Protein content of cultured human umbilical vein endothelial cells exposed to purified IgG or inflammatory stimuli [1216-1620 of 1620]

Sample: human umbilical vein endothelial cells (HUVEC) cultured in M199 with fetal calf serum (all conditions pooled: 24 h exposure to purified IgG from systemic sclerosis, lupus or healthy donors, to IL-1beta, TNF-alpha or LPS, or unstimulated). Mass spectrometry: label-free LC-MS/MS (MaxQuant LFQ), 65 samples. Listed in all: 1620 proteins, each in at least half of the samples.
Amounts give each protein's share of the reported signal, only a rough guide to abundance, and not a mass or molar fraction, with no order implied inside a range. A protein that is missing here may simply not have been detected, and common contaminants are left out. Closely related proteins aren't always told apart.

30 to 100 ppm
  AAK1, AP2-associated protein kinase 1
  AAMDC, Mth938 domain-containing protein
  ABCF2, ATP-binding cassette sub-family F member 2
  ACAA2, 3-ketoacyl-CoA thiolase, mitochondrial
  ACACA, Acetyl-CoA carboxylase 1
  ACAD9, Complex I assembly factor ACAD9, mitochondrial
  ACBD3, Golgi resident protein GCP60
  ACIN1, Apoptotic chromatin condensation inducer in the nucleus
  ACOT13, Acyl-coenzyme A thioesterase 13
  ACOT2/ACOT1, Acyl-coenzyme A thioesterase 2, mitochondrial
  ACP1, Low molecular weight phosphotyrosine protein phosphatase
  ACTL6A, Actin-like protein 6A
  ADAR, Double-stranded RNA-specific adenosine deaminase
  ADISSP, Adipose-secreted signaling protein
  AFG3L2, Mitochondrial inner membrane m-AAA protease component AFG3L2
  AGPS, Alkyldihydroxyacetonephosphate synthase, peroxisomal
  AHCYL1/AHCYL2, S-adenosylhomocysteine hydrolase-like protein 1
  AIFM1, Apoptosis-inducing factor 1, mitochondrial
  AKR7A2/AKR7L, Aflatoxin B1 aldehyde reductase member 2
  ALCAM, CD166 antigen
  ALDH16A1, Aldehyde dehydrogenase family 16 member A1
  ALDH7A1, Alpha-aminoadipic semialdehyde dehydrogenase
  AP1G1, AP-1 complex subunit gamma-1
  AP1M1, AP-1 complex subunit mu-1
  AP2A1, AP-2 complex subunit alpha-1
  AP2A2, AP-2 complex subunit alpha-2
  AP3B1, AP-3 complex subunit beta-1
  AP3D1, AP-3 complex subunit delta-1
  APEH, Acylamino-acid-releasing enzyme
  API5, Apoptosis inhibitor 5
  APOL2, Apolipoprotein L2
  APP, Amyloid-beta precursor protein
  ARFGAP1, ADP-ribosylation factor GTPase-activating protein 1
  ARFGAP2, ADP-ribosylation factor GTPase-activating protein 2
  ARHGEF7, Rho guanine nucleotide exchange factor 7
  ARL3, ADP-ribosylation factor-like protein 3
  ARPP19, cAMP-regulated phosphoprotein 19
  ASPH, Aspartyl/asparaginyl beta-hydroxylase
  ATP2B4/ATP2B1, Plasma membrane calcium-transporting ATPase 4
  ATP5MG, ATP synthase F(0) complex subunit g, mitochondrial
  ATP6V0D1, V-type proton ATPase subunit d 1
  ATP6V1C1, V-type proton ATPase subunit C 1
  ATP6V1H, V-type proton ATPase subunit H
  ATXN2L, Ataxin-2-like protein
  BAG3, BAG family molecular chaperone regulator 3
  BCAP29, B-cell receptor-associated protein 29
  BDH2, Dehydrogenase/reductase SDR family member 6
  BID, BH3-interacting domain death agonist
  BIN1, Myc box-dependent-interacting protein 1
  BLVRA, Biliverdin reductase A
  BPNT1, 3'(2'),5'-bisphosphate nucleotidase 1
  BPNT2, Golgi-resident adenosine 3',5'-bisphosphate 3'-phosphatase
  CAMK2D, Calcium/calmodulin-dependent protein kinase type II subunit delta
  CARHSP1, Calcium-regulated heat-stable protein 1
  CARM1, Histone-arginine methyltransferase CARM1
  CAV2, Caveolin-2
  CAVIN3, Caveolae-associated protein 3
  CBX5, Chromobox protein homolog 5
  CD2AP, CD2-associated protein
  CDC42BPB, Serine/threonine-protein kinase MRCK beta
  CDH5, Cadherin-5
  CHD4, Chromodomain-helicase-DNA-binding protein 4
  CHID1, Chitinase domain-containing protein 1
  CHMP1A, Charged multivesicular body protein 1a
  CIAO2B, Cytosolic iron-sulfur assembly component 2B
  CIAPIN1, Anamorsin
  CIRBP, Cold-inducible RNA-binding protein
  CISD2, CDGSH iron-sulfur domain-containing protein 2
  CKAP5, Cytoskeleton-associated protein 5
  CLINT1, Clathrin interactor 1
  CLIP1, CAP-Gly domain-containing linker protein 1
  CLNS1A, Methylosome subunit pICln
  CLPTM1, Putative lipid scramblase CLPTM1
  CNN3, Calponin-3
  COA3, Cytochrome c oxidase assembly factor 3 homolog, mitochondrial
  COPS3, COP9 signalosome complex subunit 3
  COPS6, COP9 signalosome complex subunit 6
  COPS7A, COP9 signalosome complex subunit 7a
  COPS8, COP9 signalosome complex subunit 8
  COX7C, Cytochrome c oxidase subunit 7C, mitochondrial
  CPPED1, Serine/threonine-protein phosphatase CPPED1
  CRK, Adapter molecule crk
  CRKL, Crk-like protein
  CSK, Tyrosine-protein kinase CSK
  CSTF2, Cleavage stimulation factor subunit 2
  CTBP1, C-terminal-binding protein 1
  CTBP2, C-terminal-binding protein 2
  CTPS1, CTP synthase 1
  DCTD, Deoxycytidylate deaminase
  DDRGK1, DDRGK domain-containing protein 1
  DDX42, ATP-dependent RNA helicase DDX42
  DDX46, Probable ATP-dependent RNA helicase DDX46
  DEK, Protein DEK
  DFFA, DNA fragmentation factor subunit alpha
  DIAPH1, Protein diaphanous homolog 1
  DKC1, H/ACA ribonucleoprotein complex subunit DKC1
  DNAJB1, DnaJ homolog subfamily B member 1
  DNAJC10, DnaJ homolog subfamily C member 10
  DNAJC13, DnaJ homolog subfamily C member 13
  DNAJC7, DnaJ homolog subfamily C member 7
  DNAJC9, DnaJ homolog subfamily C member 9
  DPM3, Dolichol-phosphate mannosyltransferase subunit 3
  DPP7, Dipeptidyl peptidase 2
  DPP9, Dipeptidyl peptidase 9
  DRG2, Developmentally-regulated GTP-binding protein 2
  DTD1, D-aminoacyl-tRNA deacylase 1
  DYNC1LI1, Cytoplasmic dynein 1 light intermediate chain 1
  DYSF, Dysferlin
  EDC4, Enhancer of mRNA-decapping protein 4
  EIF2A, Eukaryotic translation initiation factor 2A
  EIF2B5, Translation initiation factor eIF2B subunit epsilon
  EIF4G3, Eukaryotic translation initiation factor 4 gamma 3
  EIF5, Eukaryotic translation initiation factor 5
  EMC1, ER membrane protein complex subunit 1
  ENSA, Alpha-endosulfine
  EOGT, EGF domain-specific O-linked N-acetylglucosamine transferase
  EPB41L2, Band 4.1-like protein 2
  EPS15L1, Epidermal growth factor receptor substrate 15-like 1
  ERAP1, Endoplasmic reticulum aminopeptidase 1
  ERG, Transcriptional regulator ERG
  ETHE1, Persulfide dioxygenase ETHE1, mitochondrial
  FAM120A, Constitutive coactivator of PPAR-gamma-like protein 1
  FARSA, Phenylalanine--tRNA ligase alpha subunit
  FHOD1, FH1/FH2 domain-containing protein 1
  FKBP9, Peptidyl-prolyl cis-trans isomerase FKBP9
  FN3KRP, Ketosamine-3-kinase
  FNDC3B, Fibronectin type III domain-containing protein 3B
  GALNT1, Polypeptide N-acetylgalactosaminyltransferase 1
  GCN1, Stalled ribosome sensor GCN1
  GMPPA, Mannose-1-phosphate guanylyltransferase regulatory subunit alpha
  GMPPB, Mannose-1-phosphate guanylyltransferase catalytic subunit beta
  GNAQ, Guanine nucleotide-binding protein G(q) subunit alpha
  GNG11, Guanine nucleotide-binding protein G(I)/G(S)/G(O) subunit gamma-11
  GNPDA1, Glucosamine-6-phosphate deaminase 1
  GOLGB1, Golgin subfamily B member 1
  GPD2, Glycerol-3-phosphate dehydrogenase, mitochondrial
  GPS1, COP9 signalosome complex subunit 1
  GSK3B, Glycogen synthase kinase-3 beta
  GUK1, Guanylate kinase
  H1-10, Histone H1.10
  HDGFL2, Hepatoma-derived growth factor-related protein 2
  HEBP1, Heme-binding protein 1
  HEBP2, Heme-binding protein 2
  HIBADH, 3-hydroxyisobutyrate dehydrogenase, mitochondrial
  HIBCH, 3-hydroxyisobutyryl-CoA hydrolase, mitochondrial
  HINT2, Adenosine 5'-monophosphoramidase HINT2
  HIP1R, Huntingtin-interacting protein 1-related protein
  HMGA2, High mobility group protein HMGI-C
  HNRNPDL, Heterogeneous nuclear ribonucleoprotein D-like
  HNRNPLL, Heterogeneous nuclear ribonucleoprotein L-like
  HOMER3, Homer protein homolog 3
  HOOK3, Protein Hook homolog 3
  HSDL2, Hydroxysteroid dehydrogenase-like protein 2
  HSPA4L, Heat shock 70 kDa protein 4L
  HUWE1, E3 ubiquitin-protein ligase HUWE1
  HYI, Putative hydroxypyruvate isomerase
  IARS2, Isoleucine--tRNA ligase, mitochondrial
  IDE, Insulin-degrading enzyme
  IDI1, Isopentenyl-diphosphate Delta-isomerase 1
  IGF2R, Cation-independent mannose-6-phosphate receptor
  IMPA1, Inositol monophosphatase 1
  INF2, Inverted formin-2
  ITGB3, Integrin beta-3
  ITPA, Inosine triphosphate pyrophosphatase
  ITPR3, Inositol 1,4,5-trisphosphate-gated calcium channel ITPR3
  IVD, Isovaleryl-CoA dehydrogenase, mitochondrial
  LAMC1, Laminin subunit gamma-1
  LARP1, La-related protein 1
  LBR, Delta(14)-sterol reductase LBR
  LIMS3/LIMS4, LIM and senescent cell antigen-like-containing domain protein 3
  LONP1, Lon protease homolog, mitochondrial
  LOXL2, Lysyl oxidase homolog 2
  LPCAT1, Lysophosphatidylcholine acyltransferase 1
  LPP, Lipoma-preferred partner
  LRPAP1, Alpha-2-macroglobulin receptor-associated protein
  LSM3, U6 snRNA-associated Sm-like protein LSm3
  LUC7L3, Luc7-like protein 3
  LUZP1, Leucine zipper protein 1
  MACROH2A1, Core histone macro-H2A.1
  MAP7D1, MAP7 domain-containing protein 1
  MBNL1/MBNL2, Muscleblind-like protein 1
  MCM2, DNA replication licensing factor MCM2
  METAP2, Methionine aminopeptidase 2
  MIX23, Protein MIX23
  MOV10, Helicase MOV-10
  MPZL2, Myelin protein zero-like protein 2
  MRPL1, Large ribosomal subunit protein uL1m
  MRPL43, Large ribosomal subunit protein mL43
  MT-ATP8, ATP synthase F(0) complex subunit 8
  MTA2, Metastasis-associated protein MTA2
  MTHFD1L, Monofunctional C1-tetrahydrofolate synthase, mitochondrial
  MTREX, Exosome RNA helicase MTR4
  MVD, Diphosphomevalonate decarboxylase
  MYO6, Unconventional myosin-VI
  NAA10, N-alpha-acetyltransferase 10
  NAA15, N-alpha-acetyltransferase 15, NatA auxiliary subunit
  NAGA, Alpha-N-acetylgalactosaminidase
  NCBP1, Nuclear cap-binding protein subunit 1
  NCKAP1, Nck-associated protein 1
  NDUFA13, NADH dehydrogenase [ubiquinone] 1 alpha subcomplex subunit 13
  NDUFA2, NADH dehydrogenase [ubiquinone] 1 alpha subcomplex subunit 2
  NDUFA8, NADH dehydrogenase [ubiquinone] 1 alpha subcomplex subunit 8
  NDUFAF2, NADH dehydrogenase [ubiquinone] 1 alpha subcomplex assembly factor 2
  NDUFB10, NADH dehydrogenase [ubiquinone] 1 beta subcomplex subunit 10
  NDUFS1, NADH-ubiquinone oxidoreductase 75 kDa subunit, mitochondrial
  NDUFS8, NADH dehydrogenase [ubiquinone] iron-sulfur protein 8, mitochondrial
  NECAP2, Adaptin ear-binding coat-associated protein 2
  NECTIN2, Nectin-2
  NHERF1, Na(+)/H(+) exchange regulatory cofactor NHE-RF1
  NOP2, 28S rRNA (cytosine(4447)-C(5))-methyltransferase
  NOS3, Nitric oxide synthase 3
  NPLOC4, Nuclear protein localization protein 4 homolog
  NSDHL, Sterol-4-alpha-carboxylate 3-dehydrogenase, decarboxylating
  NSUN2, RNA cytosine C(5)-methyltransferase NSUN2
  NUP214, Nuclear pore complex protein Nup214
  NUP98, Nuclear pore complex protein Nup98-Nup96
  NXF1, Nuclear RNA export factor 1
  OAT, Ornithine aminotransferase, mitochondrial
  OGFR, Opioid growth factor receptor
  OPA1, Dynamin-like GTPase OPA1, mitochondrial
  OPTN, Optineurin
  OTUD6B, Deubiquitinase OTUD6B
  OXCT1, Succinyl-CoA:3-ketoacid coenzyme A transferase 1, mitochondrial
  P4HA2, Prolyl 4-hydroxylase subunit alpha-2
  PAPSS1, Bifunctional 3'-phosphoadenosine 5'-phosphosulfate synthase 1
  PARP4, Protein mono-ADP-ribosyltransferase PARP4
  PBXIP1, Pre-B-cell leukemia transcription factor-interacting protein 1
  PCK2, Phosphoenolpyruvate carboxykinase [GTP], mitochondrial
  PFDN6, Prefoldin subunit 6
  PGM3, Phosphoacetylglucosamine mutase
  PICALM, Phosphatidylinositol-binding clathrin assembly protein
  PIK3C2A, Phosphatidylinositol 4-phosphate 3-kinase C2 domain-containing subunit alpha
  PITPNA, Phosphatidylinositol transfer protein alpha isoform
  PKN1, Serine/threonine-protein kinase N1
  PLAA, Phospholipase A-2-activating protein
  PLCB3, 1-phosphatidylinositol 4,5-bisphosphate phosphodiesterase beta-3
  PLD3, 5'-3' exonuclease PLD3
  PLIN2, Perilipin-2
  PLXND1, Plexin-D1
  PML, Protein PML
  PMM2, Phosphomannomutase 2
  PMPCB, Mitochondrial-processing peptidase subunit beta
  PNN, Pinin
  POFUT1, GDP-fucose protein O-fucosyltransferase 1
  POGLUT3, Protein O-glucosyltransferase 3
  PPA2, Inorganic pyrophosphatase 2, mitochondrial
  PPFIBP1, Liprin-beta-1
  PPME1, Protein phosphatase methylesterase 1
  PPP1R12A, Protein phosphatase 1 regulatory subunit 12A
  PPP2R1B, Serine/threonine-protein phosphatase 2A 65 kDa regulatory subunit A beta isoform
  PPP3CA, Protein phosphatase 3 catalytic subunit alpha
  PPP5C, Serine/threonine-protein phosphatase 5
  PRKACB/PRKACA, cAMP-dependent protein kinase catalytic subunit beta
  PRPF31, U4/U6 small nuclear ribonucleoprotein Prp31
  PRPF4, U4/U6 small nuclear ribonucleoprotein Prp4
  PRPF40A, Pre-mRNA-processing factor 40 homolog A
  PRPF6, Pre-mRNA-processing factor 6
  PRRC2C, Protein PRRC2C
  PSIP1, PC4 and SFRS1-interacting protein
  PSMB2, Proteasome subunit beta type-2
  PSMB8, Proteasome subunit beta type-8
  PSME2, Proteasome activator complex subunit 2
  PTPN11, Tyrosine-protein phosphatase non-receptor type 11
  PTPN12, Tyrosine-protein phosphatase non-receptor type 12
  PVR, Poliovirus receptor
  PYM1, Partner of Y14 and mago
  QKI, KH domain-containing RNA-binding protein QKI
  RAB11FIP5, Rab11 family-interacting protein 5
  RAB32, Ras-related protein Rab-32
  RAD50, DNA repair protein RAD50
  RAI14, Ankycorbin
  RAP1GDS1, Rap1 GTPase-GDP dissociation stimulator 1
  RBM12, RNA-binding protein 12
  RBM14, RNA-binding protein 14
  RBM3, RNA-binding protein 3
  RBM39, RNA-binding protein 39
  RECQL, ATP-dependent DNA helicase Q1
  RELA, Transcription factor p65
  RFTN1, Raftlin
  RHOB, Rho-related GTP-binding protein RhoB
  ROCK1, Rho-associated protein kinase 1
  ROCK2, Rho-associated protein kinase 2
  RPL18, Large ribosomal subunit protein eL18
  RPL38, Large ribosomal subunit protein eL38
  RPL6, Large ribosomal subunit protein eL6
  RRM2B, Ribonucleoside-diphosphate reductase subunit M2 B
  RSL1D1, Ribosomal L1 domain-containing protein 1
  RSU1, Ras suppressor protein 1
  SACM1L, Phosphatidylinositol-3-phosphatase SAC1
  SAP18, Histone deacetylase complex subunit SAP18
  SCAMP2, Secretory carrier-associated membrane protein 2
  SCAMP3, Secretory carrier-associated membrane protein 3
  SCFD1, Sec1 family domain-containing protein 1
  SEC23IP, SEC23-interacting protein
  SEC24D, Protein transport protein Sec24D
  SEPTIN8, Septin-8
  SERF2, Small EDRK-rich factor 2
  SF3B4, Splicing factor 3B subunit 4
  SF3B6, Splicing factor 3B subunit 6
  SKIC8, Superkiller complex protein 8
  SLC16A3, Monocarboxylate transporter 4
  SLC25A1, Tricarboxylate transport protein, mitochondrial
  SMAD3, Mothers against decapentaplegic homolog 3
  SMARCA5, SWI/SNF-related matrix-associated actin-dependent regulator of chromatin subfamily A member 5
  SMC1A, Structural maintenance of chromosomes protein 1A
  SMC3, Structural maintenance of chromosomes protein 3
  SMU1, WD40 repeat-containing protein SMU1
  SNCG, Gamma-synuclein
  SNRNP200, U5 small nuclear ribonucleoprotein 200 kDa helicase
  SNRPA1, U2 small nuclear ribonucleoprotein A'
  SNTB2, Beta-2-syntrophin
  SPART, Spartin
  SPATS2L, SPATS2-like protein
  SPTLC2, Serine palmitoyltransferase 2
  SRM, Spermidine synthase
  SRPK1, SRSF protein kinase 1
  SRRM2, Serine/arginine repetitive matrix protein 2
  STAB1, Stabilin-1
  STAT3, Signal transducer and activator of transcription 3
  STIM1, Stromal interaction molecule 1
  STK10, Serine/threonine-protein kinase 10
  SUB1, Activated RNA polymerase II transcriptional coactivator p15
  SUMF2, Inactive C-alpha-formylglycine-generating enzyme 2
  SUPT16H, FACT complex subunit SPT16
  SVIL, Supervillin
  TBL2, Transducin beta-like protein 2
  TCOF1, Treacle protein
  THOP1, Thimet oligopeptidase
  THYN1, Thymocyte nuclear protein 1
  TIMM44, Mitochondrial import inner membrane translocase subunit TIM44
  TIMM50, Mitochondrial import inner membrane translocase subunit TIM50
  TIPRL, TIP41-like protein
  TM9SF4, Transmembrane 9 superfamily member 4
  TOMM34, Mitochondrial import receptor subunit TOM34
  TOR1AIP2, Torsin-1A-interacting protein 2
  TP53BP1, TP53-binding protein 1
  TPP2, Tripeptidyl-peptidase 2
  TRIOBP, TRIO and F-actin-binding protein
  TRIP6, Thyroid receptor-interacting protein 6
  TRMT112, Multifunctional methyltransferase subunit TRM112-like protein
  TTC1, Tetratricopeptide repeat protein 1
  UAP1L1, UDP-N-acetylhexosamine pyrophosphorylase-like protein 1
  UBA3, NEDD8-activating enzyme E1 catalytic subunit
  UBA6, Ubiquitin-like modifier-activating enzyme 6
  UBE2V2, Ubiquitin-conjugating enzyme E2 variant 2
  UBR4, E3 ubiquitin-protein ligase UBR4
  UNC45A, Protein unc-45 homolog A
  UPF1, Regulator of nonsense transcripts 1
  USP47, Ubiquitin carboxyl-terminal hydrolase 47
  USP7, Ubiquitin carboxyl-terminal hydrolase 7
  VBP1, Prefoldin subunit 3
  WASHC2C/WASHC2A, WASH complex subunit 2C
  WBP2, WW domain-binding protein 2
  WDR18, WD repeat-containing protein 18
  XPNPEP1, Xaa-Pro aminopeptidase 1
  XRN2, 5'-3' exoribonuclease 2
  YES1, Tyrosine-protein kinase Yes
  YLPM1, YLP motif-containing protein 1
  YTHDF2, YTH domain-containing family protein 2
  YTHDF3, YTH domain-containing family protein 3
  ZC3H15, Zinc finger CCCH domain-containing protein 15
  ZC3HAV1, Zinc finger CCCH-type antiviral protein 1
  ZMPSTE24, CAAX prenyl protease 1 homolog
  ZPR1, Zinc finger protein ZPR1

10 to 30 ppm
  ACAA1, 3-ketoacyl-CoA thiolase, peroxisomal
  ACOX1, Peroxisomal acyl-coenzyme A oxidase 1
  ACTR10, Actin-related protein 10
  ADD3, Gamma-adducin
  ADPGK, ADP-dependent glucokinase
  ARHGEF2, Rho guanine nucleotide exchange factor 2
  ARMT1, Damage-control phosphatase ARMT1
  BUD31, Protein BUD31 homolog
  CELF1, CUGBP Elav-like family member 1
  CHMP4A, Charged multivesicular body protein 4a
  COL4A1, Collagen alpha-1(IV) chain
  CPD, Carboxypeptidase D
  CYRIB, CYFIP-related Rac1 interactor B
  DDX47, Probable ATP-dependent RNA helicase DDX47
  EIF2AK2, Interferon-induced, double-stranded RNA-activated protein kinase
  EIF2B2, Translation initiation factor eIF2B subunit beta
  EMC3, ER membrane protein complex subunit 3
  FAM98B, Protein FAM98B
  GNL1, Guanine nucleotide-binding protein-like 1
  MRE11, Double-strand break repair protein MRE11
  NRDC, Nardilysin
  Q6ZSR9, Uncharacterized protein FLJ45252
  RANBP3, Ran-binding protein 3
  RNF213, E3 ubiquitin-protein ligase RNF213
  RRAGC/RRAGD, Ras-related GTP-binding protein C
  RUFY1, RUN and FYVE domain-containing protein 1
  SCCPDH, Saccharopine dehydrogenase-like oxidoreductase
  SCRIB, Protein scribble homolog
  SDF4, 45 kDa calcium-binding protein
  SERPINB8, Serpin B8
  SETD3, Actin-histidine N-methyltransferase
  SPAG9, C-Jun-amino-terminal kinase-interacting protein 4
  SPR, Sepiapterin reductase
  SRSF11, Serine/arginine-rich splicing factor 11
  TCEAL3, Transcription elongation factor A protein-like 3
  TRIM22, E3 ubiquitin-protein ligase TRIM22
  UMPS, Uridine 5'-monophosphate synthase
  VPS16, Vacuolar protein sorting-associated protein 16 homolog
  XPO5, Exportin-5
  ZFR, Zinc finger RNA-binding protein

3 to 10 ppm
  ICAM1, Intercellular adhesion molecule 1